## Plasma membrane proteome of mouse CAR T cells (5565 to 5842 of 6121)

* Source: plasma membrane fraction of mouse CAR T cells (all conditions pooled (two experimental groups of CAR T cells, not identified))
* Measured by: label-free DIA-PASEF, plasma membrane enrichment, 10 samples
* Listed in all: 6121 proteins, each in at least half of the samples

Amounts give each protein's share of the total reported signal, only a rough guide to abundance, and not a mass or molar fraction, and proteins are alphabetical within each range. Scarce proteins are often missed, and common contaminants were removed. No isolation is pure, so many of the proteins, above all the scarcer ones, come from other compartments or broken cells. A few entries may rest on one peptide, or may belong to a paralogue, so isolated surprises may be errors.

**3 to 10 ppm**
* Abhd18, Protein ABHD18 [Q8C1A9] [usual location: secreted]
* Aida, Axin interactor, dorsalization-associated protein [Q8C4Q6]
* Aig1, Androgen-induced gene 1 protein [Q9D8B1] [usual location: cell membrane]
* Ajuba, LIM domain-containing protein ajuba [Q91XC0] [usual location: cytoplasm and cytoskeleton]
* Akap5, A-kinase anchor protein 5 [D3YVF0] [usual location: postsynaptic recycling endosome membrane and cell projection]
* Alpl, Alkaline phosphatase, tissue-nonspecific isozyme [P09242] [usual location: cell membrane and extracellular vesicle membrane]
* Amdhd2, N-acetylglucosamine-6-phosphate deacetylase [Q8JZV7]
* Ap4e1, AP-4 complex subunit epsilon-1 [Q80V94] [usual location: Golgi]
* Ap5b1, AP-5 complex subunit beta-1 [Q3TAP4]
* Ap5m1, AP-5 complex subunit mu-1 [Q8BJ63] [usual location: cytoplasm and cytosol]
* Ap5z1, AP-5 complex subunit zeta-1 [Q3U829] [usual location: cytoplasm and nucleus]
* Appbp2, Amyloid protein-binding protein 2 [Q9DAX9] [usual location: nucleus and cytoplasm]
* Arel1, Apoptosis-resistant E3 ubiquitin protein ligase 1 [Q8CHG5]
* Arfgap3, ADP-ribosylation factor GTPase-activating protein 3 [Q9D8S3] [usual location: cytoplasm and Golgi]
* Arhgap21, Rho GTPase-activating protein 21 [Q6DFV3] [usual location: Golgi and cell junction]
* Arl2bp, ADP-ribosylation factor-like protein 2-binding protein [Q9D385] [usual location: cytoplasm and mitochondrion]
* Atf6b, Cyclic AMP-dependent transcription factor ATF-6 beta [O35451] [usual location: endoplasmic reticulum and nucleus]
* Atg12, Ubiquitin-like protein ATG12 [Q9CQY1] [usual location: cytoplasm and preautophagosomal structure membrane]
* Atg4a, Cysteine protease ATG4A [Q8C9S8] [usual location: cytoplasm]
* Atrip, ATR-interacting protein [Q8BMG1] [usual location: nucleus]
* B4galt7, Beta-1,4-galactosyltransferase 7 [Q8R087] [usual location: Golgi]
* Banf1, Barrier-to-autointegration factor [O54962] [usual location: nucleus and chromosome]
* Bik, Bcl-2-interacting killer [O70337] [usual location: endomembrane system and mitochondrion]
* Bnip2, BCL2/adenovirus E1B 19 kDa protein-interacting protein 2 [O54940] [usual location: cytoplasm and perinuclear region]
* Bpnt1, 3'(2'),5'-bisphosphate nucleotidase 1 [Q9Z0S1]
* Brca1, Breast cancer type 1 susceptibility protein homolog [P48754] [usual location: nucleus and chromosome]
* Ca2, Carbonic anhydrase 2 [P00920] [usual location: cytoplasm and cell membrane]
* Ccdc102a, Coiled-coil domain-containing protein 102A [Q3TMW1]
* Ccl4, C-C motif chemokine 4 [P14097] [usual location: secreted]
* Cd70, CD70 antigen [O55237] [usual location: cell membrane]
* Cd81, CD81 antigen [P35762] [usual location: cell membrane and basolateral cell membrane]
* Cdk12, Cyclin-dependent kinase 12 [Q14AX6] [usual location: nucleus]
* Ceacam1, Cell adhesion molecule CEACAM1 [P31809] [usual location: cell membrane and lateral cell membrane]
* Cenpv, Centromere protein V [Q9CXS4] [usual location: chromosome and centromere]
* Cep120, Centrosomal protein of 120 kDa [Q7TSG1] [usual location: cytoplasm and cytoskeleton]
* Cep350, Centrosome-associated protein 350 [E9Q309] [usual location: cytoplasm and cytoskeleton]
* Cep41, Centrosomal protein of 41 kDa [Q99NF3] [usual location: cytoplasm and cytoskeleton]
* Cgas, Cyclic GMP-AMP synthase [Q8C6L5] [usual location: nucleus and chromosome]
* Chl1, Neural cell adhesion molecule L1-like protein [P70232] [usual location: cell membrane and secreted]
* Chtop, Chromatin target of PRMT1 protein [Q9CY57] [usual location: nucleus and nucleolus]
* Cks2, Cyclin-dependent kinases regulatory subunit 2 [P56390]
* Cln5, Bis(monoacylglycero)phosphate synthase CLN5 [Q3UMW8] [usual location: lysosome and membrane]
* Cnot11, CCR4-NOT transcription complex subunit 11 [Q9CWN7] [usual location: cytoplasm and nucleus]
* Cnr2, Cannabinoid receptor 2 [P47936] [usual location: cell membrane and cell projection]
* Commd10, COMM domain-containing protein 10 [Q8JZY2] [usual location: cytoplasm and nucleus]
* Commd3, COMM domain-containing protein 3 [Q63829] [usual location: cytoplasm and nucleus]
* Commd9, COMM domain-containing protein 9 [Q8K2Q0] [usual location: nucleus and cytoplasmic vesicle]
* Cracr2a, EF-hand calcium-binding domain-containing protein 4B [Q3UP38] [usual location: cytoplasm and cytoskeleton]
* Cradd, Death domain-containing protein CRADD [O88843] [usual location: cytoplasm and nucleus]
* Crybg3, Beta/gamma crystallin domain-containing protein 3 [Q80W49]
* Ctbs, Di-N-acetylchitobiase [Q8R242] [usual location: lysosome]
* Ctcf, Transcriptional repressor CTCF [Q61164] [usual location: nucleus and nucleoplasm]
* Ctdsp2, Carboxy-terminal domain RNA polymerase II polypeptide A small phosphatase 2 [Q8BX07] [usual location: nucleus]
* Cyb561d2, Transmembrane reductase CYB561D2 [Q9WUE3] [usual location: endoplasmic reticulum and cytoplasmic vesicle membrane]
* Cyp11a1, Cholesterol side-chain cleavage enzyme, mitochondrial [Q9QZ82] [usual location: mitochondrion]
* Daam1, Disheveled-associated activator of morphogenesis 1 [Q8BPM0] [usual location: cytoplasm and cytoskeleton]
* Ddb2, DNA damage-binding protein 2 [Q99J79] [usual location: nucleus and chromosome]
* Ddx10, Probable ATP-dependent RNA helicase DDX10 [Q80Y44] [usual location: cytoplasm and nucleus]
* Ddx55, ATP-dependent RNA helicase DDX55 [Q6ZPL9] [usual location: nucleus and nucleoplasm]
* Ddx59, Probable ATP-dependent RNA helicase DDX59 [Q9DBN9] [usual location: cytoplasm and nucleus]
* Decr2, Peroxisomal 2,4-dienoyl-CoA reductase [(3E)-enoyl-CoA-producing] [Q9WV68] [usual location: peroxisome]
* Depdc5, GATOR1 complex protein DEPDC5 [P61460] [usual location: lysosome and cytoplasm]
* Dgkz, Diacylglycerol kinase zeta [Q80UP3] [usual location: nucleus and cytoplasm]
* Dhx32, Putative pre-mRNA-splicing factor ATP-dependent RNA helicase DHX32 [Q8BZS9] [usual location: nucleus and mitochondrion]
* Dhx33, ATP-dependent RNA helicase DHX33 [Q80VY9] [usual location: nucleus and nucleolus]
* Dixdc1, Dixin [Q80Y83] [usual location: cell junction and focal adhesion]
* Dnajc16, DnaJ homolog subfamily C member 16 [Q80TN4] [usual location: endoplasmic reticulum]
* Dpp8, Dipeptidyl peptidase 8 [Q80YA7] [usual location: cytoplasm]
* Dtd1, D-aminoacyl-tRNA deacylase 1 [Q9DD18] [usual location: nucleus and cytoplasm]
* Dvl2, Segment polarity protein dishevelled homolog DVL-2 [Q60838] [usual location: cell membrane and cytoplasm]
* Dynlrb1, Dynein light chain roadblock-type 1 [P62627] [usual location: cytoplasm and cytoskeleton]
* Eef2kmt, Protein-lysine N-methyltransferase EEF2KMT [Q3UZW7] [usual location: cytoplasm]
* Elf1, ETS-related transcription factor Elf-1 [Q60775] [usual location: nucleus]
* Eml2, Echinoderm microtubule-associated protein-like 2 [Q7TNG5] [usual location: cytoplasm and cytoskeleton]
* Exoc6b, Exocyst complex component 6B [A6H5Z3]
* F2rl1, Proteinase-activated receptor 2 [P55086] [usual location: cell membrane]
* Faap100, Fanconi anemia core complex-associated protein 100 [A2ACJ2] [usual location: nucleus]
* Fam111a, Serine protease FAM111A [Q9D2L9] [usual location: nucleus and chromosome]
* Fam118a, Protein FAM118A [Q91YN1] [usual location: membrane]
* Fancl, E3 ubiquitin-protein ligase FANCL [Q9CR14] [usual location: cytoplasm and nucleus]
* Fastkd3, FAST kinase domain-containing protein 3, mitochondrial [Q8BSN9] [usual location: mitochondrion]
* Fbxo33, F-box only protein 33 [Q8VE08]
* Fem1b, Protein fem-1 homolog B [Q9Z2G0] [usual location: cytoplasm and nucleus]
* Fgd2, FYVE, RhoGEF and PH domain-containing protein 2 [Q8BY35] [usual location: cytoplasm and nucleus]
* Fntb, Protein farnesyltransferase subunit beta [Q8K2I1]
* Gatad2a, Transcriptional repressor p66 alpha [Q8CHY6] [usual location: nucleus and chromosome]
* Gclc, Glutamate--cysteine ligase catalytic subunit [P97494]
* Glt8d1, Glycosyltransferase 8 domain-containing protein 1 [Q6NSU3] [usual location: membrane]
* Golim4, Golgi integral membrane protein 4 [Q8BXA1] [usual location: Golgi and endosome membrane]
* Gpatch11, G patch domain-containing protein 11 [Q3UFS4] [usual location: chromosome and centromere]
* Grn, Progranulin [P28798] [usual location: secreted and lysosome]
* Gtf2h1, General transcription factor IIH subunit 1 [Q9DBA9] [usual location: nucleus]
* Gtpbp10, GTP-binding protein 10 [Q8K013] [usual location: nucleus and nucleolus]
* Gtpbp6, Putative GTP-binding protein 6 [Q3U6U5]
* H2-Eb1, H-2 class II histocompatibility antigen, E-S beta chain [P04231] [usual location: membrane]
* Heatr5a, HEAT repeat-containing protein 5A [Q5PRF0]
* Hemgn, Hemogen [Q9ERZ0] [usual location: nucleus]
* Hmbs, Porphobilinogen deaminase [P22907] [usual location: cytoplasm and cytosol]
* Hspa4l, Heat shock 70 kDa protein 4L [P48722] [usual location: cytoplasm and nucleus]
* Ibtk, Inhibitor of Bruton tyrosine kinase [Q6ZPR6] [usual location: cytoplasm and membrane]
* Id2, DNA-binding protein inhibitor ID-2 [P41136] [usual location: cytoplasm and nucleus]
* Idua, Alpha-L-iduronidase [P48441] [usual location: lysosome]
* Igfbp6, Insulin-like growth factor-binding protein 6 [P47880] [usual location: secreted]
* Il1rl1, Interleukin-1 receptor-like 1 [P14719] [usual location: cell membrane and secreted]
* Imp3, U3 small nucleolar ribonucleoprotein protein IMP3 [Q921Y2] [usual location: nucleus and nucleolus]
* Imp4, U3 small nucleolar ribonucleoprotein protein IMP4 [Q8VHZ7] [usual location: nucleus and nucleolus]
* Ints15, Integrator complex subunit 15 [Q8BGA7] [usual location: nucleus and chromosome]
* Ip6k1, Inositol hexakisphosphate kinase 1 [Q6PD10] [usual location: cytoplasm and nucleus]
* Itga7, Integrin alpha-7 [Q61738] [usual location: membrane]
* Itgb1bp1, Integrin beta-1-binding protein 1 [O35671] [usual location: nucleus and cytoplasm]
* Itpripl1, Inositol 1,4,5-trisphosphate receptor-interacting protein-like 1 [A2ASA8] [usual location: cell membrane]
* Jag2, Protein jagged-2 [Q9QYE5] [usual location: membrane]
* Jmjd8, JmjC domain-containing protein 8 [Q3TA59] [usual location: endoplasmic reticulum and cytoplasm]
* Kdm2a, Lysine-specific demethylase 2A [P59997] [usual location: nucleus and nucleoplasm]
* Kdm4a, Lysine-specific demethylase 4A [Q8BW72] [usual location: nucleus]
* Kdm6a, Lysine-specific demethylase 6A [O70546] [usual location: nucleus]
* Kif16b, Kinesin-like protein KIF16B [B1AVY7] [usual location: cytoplasm and cytoskeleton]
* Kif1b, Kinesin-like protein KIF1B [Q60575] [usual location: cytoplasm and cytoskeleton]
* Klhl22, Kelch-like protein 22 [Q99JN2] [usual location: cytoplasm and cytosol]
* Lama5, Laminin subunit alpha-5 [Q61001] [usual location: secreted and extracellular space]
* Lims1, LIM and senescent cell antigen-like-containing domain protein 1 [Q99JW4] [usual location: cell junction and focal adhesion]
* Lrrc1, Leucine-rich repeat-containing protein 1 [Q80VQ1] [usual location: cytoplasm and membrane]
* Lrrfip2, Leucine-rich repeat flightless-interacting protein 2 [Q91WK0]
* LRWD1, Leucine-rich repeat and WD repeat-containing protein 1 [Q8BUI3] [usual location: nucleus and chromosome]
* Lst1, Leukocyte-specific transcript 1 protein [O08843] [usual location: membrane]
* Lyrm2, LYR motif-containing protein 2 [Q8R033] [usual location: mitochondrion]
* Lysmd2, LysM and putative peptidoglycan-binding domain-containing protein 2 [Q9D7V2]
* Lyst, Lysosomal-trafficking regulator [P97412] [usual location: cytoplasm]
* Man1b1, Endoplasmic reticulum mannosyl-oligosaccharide 1,2-alpha-mannosidase [A2AJ15] [usual location: endoplasmic reticulum]
* Map2k6, Dual specificity mitogen-activated protein kinase kinase 6 [P70236] [usual location: nucleus and cytoplasm]
* Mapk8, Mitogen-activated protein kinase 8 [Q91Y86] [usual location: cytoplasm and nucleus]
* Marf1, Meiosis regulator and mRNA stability factor 1 [Q8BJ34] [usual location: peroxisome]
* Mast3, Microtubule-associated serine/threonine-protein kinase 3 [Q3U214] [usual location: cytoplasm]
* Mbnl3, Muscleblind-like protein 3 [Q8R003] [usual location: nucleus and cytoplasm]
* Mcrip2, MAPK regulated corepressor interacting protein 2 [Q9CQB2] [usual location: cytoplasm and stress granule]
* Mcub, Calcium uniporter regulatory subunit MCUb, mitochondrial [Q810S1] [usual location: mitochondrion]
* Mdfic, MyoD family inhibitor domain-containing protein [Q8BX65] [usual location: cytoplasm and secreted]
* Med1, Mediator of RNA polymerase II transcription subunit 1 [Q925J9] [usual location: nucleus]
* Med24, Mediator of RNA polymerase II transcription subunit 24 [Q99K74] [usual location: nucleus]
* Med25, Mediator of RNA polymerase II transcription subunit 25 [Q8VCB2] [usual location: nucleus]
* Med4, Mediator of RNA polymerase II transcription subunit 4 [Q9CQA5] [usual location: nucleus]
* Mgat3, Beta-1,4-mannosyl-glycoprotein 4-beta-N-acetylglucosaminyltransferase [Q10470] [usual location: Golgi]
* Mgrn1, E3 ubiquitin-protein ligase MGRN1 [Q9D074] [usual location: early endosome and cytoplasm]
* Mindy2, Ubiquitin carboxyl-terminal hydrolase MINDY-2 [Q6PDI6]
* Mppe1, Metallophosphoesterase 1 [Q80XL7] [usual location: endoplasmic reticulum]
* Mprip, Myosin phosphatase Rho-interacting protein [P97434] [usual location: cytoplasm and cytoskeleton]
* Mrfap1, MORF4 family-associated protein 1 [Q9CQL7] [usual location: nucleus and cytoplasm]
* Mrpl33, Large ribosomal subunit protein bL33m [Q9CQP0] [usual location: mitochondrion]
* Mterf1b/Mterf1a, Transcription termination factor 1b, mitochondrial [B9EJ57] [usual location: mitochondrion]
* Mterf2, Transcription termination factor 2, mitochondrial [Q8BKY8] [usual location: mitochondrion]
* Mtfr1, Mitochondrial fission regulator 1 [Q99MB2] [usual location: mitochondrion]
* Mthfsd, Methenyltetrahydrofolate synthase domain-containing protein [Q3URQ7]
* Mtif3, Translation initiation factor IF-3, mitochondrial [Q9CZD5] [usual location: mitochondrion]
* Mtmr6, Phosphatidylinositol-3,5-bisphosphate 3-phosphatase MTMR6 [Q8VE11] [usual location: cytoplasm and endoplasmic reticulum]
* Myl4, Myosin light chain 4 [P09541]
* Myo19, Unconventional myosin-XIX [Q5SV80] [usual location: mitochondrion and cytoplasm]
* Naa16, N-alpha-acetyltransferase 16, NatA auxiliary subunit [Q9DBB4]
* Nadk, NAD kinase [P58058]
* Ncaph2, Condensin-2 complex subunit H2 [Q8BSP2] [usual location: nucleus]
* Ndst1, Bifunctional heparan sulfate N-deacetylase/N-sulfotransferase 1 [Q3UHN9] [usual location: Golgi]
* Ndufaf6, NADH dehydrogenase (ubiquinone) complex I, assembly factor 6 [A2AIL4] [usual location: mitochondrion]
* Ndufb8, NADH dehydrogenase [ubiquinone] 1 beta subcomplex subunit 8, mitochondrial [Q9D6J5] [usual location: mitochondrion]
* Nfx1, Transcriptional repressor NF-X1 [B1AY10] [usual location: nucleus]
* Nifk, MKI67 FHA domain-interacting nucleolar phosphoprotein [Q91VE6] [usual location: nucleus and nucleolus]
* Nop53, Ribosome biogenesis protein NOP53 [Q8BK35] [usual location: nucleus and nucleolus]
* Nprl3, GATOR1 complex protein NPRL3 [Q8VIJ8] [usual location: lysosome]
* Nsa2, Ribosome biogenesis protein NSA2 homolog [Q9CR47] [usual location: nucleus and nucleolus]
* Nsd2, Histone-lysine N-methyltransferase NSD2 [Q8BVE8] [usual location: nucleus and chromosome]
* Nsd3, Histone-lysine N-methyltransferase NSD3 [Q6P2L6] [usual location: nucleus and chromosome]
* Nsl1, Kinetochore-associated protein NSL1 homolog [Q8K305] [usual location: nucleus and chromosome]
* Nsmce2, E3 SUMO-protein ligase NSE2 [Q91VT1] [usual location: nucleus and chromosome]
* Nsun5, 28S rRNA (cytosine-C(5))-methyltransferase [Q8K4F6] [usual location: nucleus and nucleolus]
* Nus1, Dehydrodolichyl diphosphate synthase complex subunit Nus1 [Q99LJ8] [usual location: endoplasmic reticulum]
* Oas1a, 2'-5'-oligoadenylate synthase 1A [P11928] [usual location: cytoplasm and mitochondrion]
* Orc5, Origin recognition complex subunit 5 [Q9WUV0] [usual location: nucleus and chromosome]
* Ormdl3, ORM1-like protein 3 [Q9CPZ6] [usual location: endoplasmic reticulum]
* Otud5, OTU domain-containing protein 5 [Q3U2S4] [usual location: nucleus]
* P01896, H-2 class I histocompatibility antigen, alpha chain [usual location: cell membrane]
* Pacs1, Phosphofurin acidic cluster sorting protein 1 [Q8K212] [usual location: Golgi]
* Pacsin2, Protein kinase C and casein kinase substrate in neurons protein 2 [Q9WVE8] [usual location: cytoplasm and cytoskeleton]
* Palm, Paralemmin-1 [Q9Z0P4] [usual location: cell membrane and cell projection]
* Papss1, Bifunctional 3'-phosphoadenosine 5'-phosphosulfate synthase 1 [Q60967]
* Pde2a, cGMP-dependent 3',5'-cyclic phosphodiesterase [Q922S4] [usual location: cytoplasm and mitochondrion]
* Pet117, Protein PET117 homolog, mitochondrial [P0DJF2] [usual location: mitochondrion]
* Pgap1, GPI inositol-deacylase [Q3UUQ7] [usual location: endoplasmic reticulum]
* Phkg2, Phosphorylase b kinase gamma catalytic chain, liver/testis isoform [Q9DB30]
* Pick1, PRKCA-binding protein [Q62083] [usual location: cytoplasm and perinuclear region]
* Pign, GPI ethanolamine phosphate transferase 1 [Q9R1S3] [usual location: endoplasmic reticulum]
* Pik3c2a, Phosphatidylinositol 4-phosphate 3-kinase C2 domain-containing subunit alpha [Q61194] [usual location: cell membrane and cytoplasmic vesicle]
* Plod1, Procollagen-lysine,2-oxoglutarate 5-dioxygenase 1 [Q9R0E2] [usual location: rough endoplasmic reticulum membrane]
* Pmf1, Polyamine-modulated factor 1 [Q9CPV5] [usual location: nucleus and chromosome]
* Polr2j, DNA-directed RNA polymerase II subunit RPB11 [O08740] [usual location: nucleus]
* Ppfibp1, Liprin-beta-1 [Q8C8U0] [usual location: cytoplasm and cell cortex]
* Ppm1j, Protein phosphatase 1J [Q149T7]
* Ppp1r11, E3 ubiquitin-protein ligase PPP1R11 [Q8K1L5]
* Ppp1r16b, Protein phosphatase 1 regulatory inhibitor subunit 16B [Q8VHQ3] [usual location: cell membrane and nucleus]
* Prkce, Protein kinase C epsilon type [P16054] [usual location: cytoplasm and cytoskeleton]
* Prorp, Mitochondrial ribonuclease P catalytic subunit [Q8JZY4] [usual location: mitochondrion]
* Prps2, Ribose-phosphate pyrophosphokinase 2 [Q9CS42]
* Psme4, Proteasome activator complex subunit 4 [Q5SSW2] [usual location: cytoplasm and cytosol]
* Ptrh1, Probable peptidyl-tRNA hydrolase [Q8BW00]
* Pus10, tRNA pseudouridine synthase Pus10 [Q9D3U0] [usual location: nucleus and cytoplasm]
* Q8VE95, UPF0598 protein C8orf82 homolog
* Rad9a, Cell cycle checkpoint control protein RAD9A [Q9Z0F6] [usual location: nucleus]
* Rbm28, RNA-binding protein 28 [Q8CGC6] [usual location: nucleus and nucleolus]
* Rbm42, RNA-binding protein 42 [Q91V81] [usual location: nucleus and cytoplasm]
* Rbm7, RNA-binding protein 7 [Q9CQT2] [usual location: nucleus and nucleoplasm]
* Rnf185, E3 ubiquitin-protein ligase RNF185 [Q91YT2] [usual location: mitochondrion and endoplasmic reticulum]
* Rpusd1, RNA pseudouridylate synthase domain-containing protein 1 [Q8VCZ8]
* Rundc1, RUN domain-containing protein 1 [Q0VDN7]
* Sass6, Spindle assembly abnormal protein 6 homolog [Q80UK7] [usual location: cytoplasm and cytoskeleton]
* Scnm1, Sodium channel modifier 1 [Q8K136] [usual location: nucleus and nucleoplasm]
* Setd1a, Histone-lysine N-methyltransferase SETD1A [E9PYH6] [usual location: nucleus and chromosome]
* Sh2b1, SH2B adapter protein 1 [Q91ZM2] [usual location: cytoplasm and membrane]
* Sh3bp5l, SH3 domain-binding protein 5-like [Q99LH9]
* Sirt6, NAD-dependent protein deacylase sirtuin-6 [P59941] [usual location: nucleus and chromosome]
* Ska3, SKA complex subunit 3 [Q8C263] [usual location: cytoplasm and cytoskeleton]
* Sla, Src-like-adapter [Q60898] [usual location: cytoplasm and endosome]
* Slain1, SLAIN motif-containing protein 1 [Q68FF7] [usual location: cytoplasm and cytoskeleton]
* Slc25a25, Mitochondrial adenyl nucleotide antiporter SLC25A25 [A2ASZ8] [usual location: mitochondrion]
* Slc25a30, Kidney mitochondrial carrier protein 1 [Q9CR58] [usual location: mitochondrion]
* Slc30a4, Probable proton-coupled zinc antiporter SLC30A4 [O35149] [usual location: endosome membrane and late endosome membrane]
* Smad4, Mothers against decapentaplegic homolog 4 [P97471] [usual location: cytoplasm and nucleus]
* Smarcc2, SWI/SNF complex subunit SMARCC2 [Q6PDG5] [usual location: nucleus]
* Smg6, Telomerase-binding protein EST1A [P61406] [usual location: nucleus and nucleolus]
* Snupn, Snurportin-1 [Q80W37] [usual location: nucleus and cytoplasm]
* Snx11, Sorting nexin-11 [Q91WL6] [usual location: cell membrane and endosome]
* Snx14, Sorting nexin-14 [Q8BHY8] [usual location: lysosome and late endosome membrane]
* Ssh1, Protein phosphatase Slingshot homolog 1 [Q76I79] [usual location: cytoplasm and cytoskeleton]
* Ssh2, Protein phosphatase Slingshot homolog 2 [Q5SW75] [usual location: cytoplasm and cytoskeleton]
* St3gal6, Type 2 lactosamine alpha-2,3-sialyltransferase [Q8VIB3] [usual location: Golgi]
* Steep1, STING ER exit protein [Q8VDP2] [usual location: cytoplasm and endoplasmic reticulum]
* Ston2, Stonin-2 [Q8BZ60] [usual location: cytoplasm and membrane]
* Stx2, Syntaxin-2 [Q00262] [usual location: membrane]
* Szt2, KICSTOR complex protein SZT2 [A2A9C3] [usual location: lysosome and peroxisome]
* Taf9, Transcription initiation factor TFIID subunit 9 [Q8VI33] [usual location: nucleus]
* Tafa3, Chemokine-like protein TAFA-3 [Q7TPG6] [usual location: secreted]
* Tbc1d20, TBC1 domain family member 20 [Q9D9I4] [usual location: membrane]
* Tbx21, T-box transcription factor TBX21 [Q9JKD8] [usual location: nucleus]
* Tdrd3, Tudor domain-containing protein 3 [Q91W18] [usual location: cytoplasm and nucleus]
* Tfb2m, Dimethyladenosine transferase 2, mitochondrial [Q3TL26] [usual location: mitochondrion]
* Tipin, TIMELESS-interacting protein [Q91WA1] [usual location: cytoplasm and nucleus]
* Tjp2, Tight junction protein 2 [Q9Z0U1] [usual location: cell junction and adherens junction]
* Tmco4, Transmembrane and coiled-coil domain-containing protein 4 [Q91WU4] [usual location: membrane]
* Tmem176b, Transmembrane protein 176B [Q9R1Q6] [usual location: nucleus]
* Tmem67, Meckelin [Q8BR76] [usual location: cell membrane and endoplasmic reticulum]
* Tmem9, Proton-transporting V-type ATPase complex assembly regulator TMEM9 [Q9CR23] [usual location: lysosome and late endosome membrane]
* Tmub2, Transmembrane and ubiquitin-like domain-containing protein 2 [Q3V209] [usual location: membrane]
* Tnik, Traf2 and NCK-interacting protein kinase [P83510] [usual location: nucleus and cytoplasm]
* Tpst1, Protein-tyrosine sulfotransferase 1 [O70281] [usual location: Golgi]
* Trdmt1, tRNA (cytosine(38)-C(5))-methyltransferase [O55055] [usual location: cytoplasm]
* Trim23, E3 ubiquitin-protein ligase TRIM23 [Q8BGX0] [usual location: cytoplasm and endomembrane system]
* Trim24, Transcription intermediary factor 1-alpha [Q64127] [usual location: nucleus and cytoplasm]
* Trit1, tRNA dimethylallyltransferase [Q80UN9] [usual location: mitochondrion and cytoplasm]
* Tsc1, Hamartin [Q9EP53] [usual location: lysosome and cytoplasm]
* Tsen34, tRNA-splicing endonuclease subunit Sen34 [Q8BMZ5] [usual location: nucleus and nucleolus]
* Tspan13, Tetraspanin-13 [Q9D8C2] [usual location: membrane]
* Tsr3, 18S rRNA aminocarboxypropyltransferase [Q5HZH2] [usual location: cytoplasm]
* Tstd2, Thiosulfate sulfurtransferase/rhodanese-like domain-containing protein 2 [Q3U269]
* Ttc38, Tetratricopeptide repeat protein 38 [A3KMP2]
* Uba5, Ubiquitin-like modifier-activating enzyme 5 [Q8VE47] [usual location: cytoplasm and nucleus]
* Ubtd2, Ubiquitin domain-containing protein 2 [Q6PGH0] [usual location: cytoplasm]
* Usp20, Ubiquitin carboxyl-terminal hydrolase 20 [Q8C6M1] [usual location: cytoplasm and endoplasmic reticulum]
* Usp30, Ubiquitin carboxyl-terminal hydrolase 30 [Q3UN04] [usual location: mitochondrion]
* Uvrag, UV radiation resistance-associated protein [Q8K245] [usual location: late endosome and lysosome]
* Vezt, Vezatin [Q3ZK22] [usual location: cell membrane and cell projection]
* Wac, WW domain-containing adapter protein with coiled-coil [Q924H7] [usual location: nucleus]
* Wars2, Tryptophan--tRNA ligase, mitochondrial [Q9CYK1] [usual location: mitochondrion]
* Wdr33, pre-mRNA 3' end processing protein WDR33 [Q8K4P0] [usual location: nucleus]
* Wdr47, WD repeat-containing protein 47 [Q8CGF6] [usual location: cytoplasm and cytoskeleton]
* Whamm, WASP homolog-associated protein with actin, membranes and microtubules [Q571B6] [usual location: cytoplasm and endoplasmic reticulum]
* Zbtb1, Zinc finger and BTB domain-containing protein 1 [Q91VL9] [usual location: nucleus and nucleoplasm]
* Zdhhc8, Palmitoyltransferase ZDHHC8 [Q5Y5T5] [usual location: Golgi and mitochondrion]
* Zfand5, AN1-type zinc finger protein 5 [O88878] [usual location: cytoplasm]
* Zfyve1, Zinc finger FYVE domain-containing protein 1 [Q810J8] [usual location: Golgi and endoplasmic reticulum]
* Zng1, Zinc-regulated GTPase metalloprotein activator 1 [Q8VEH6] [usual location: nucleus]
* Znhit6, Box C/D snoRNA protein 1 [Q3UFB2]
* Znrd2, Protein ZNRD2 [P56873] [usual location: cytoplasm]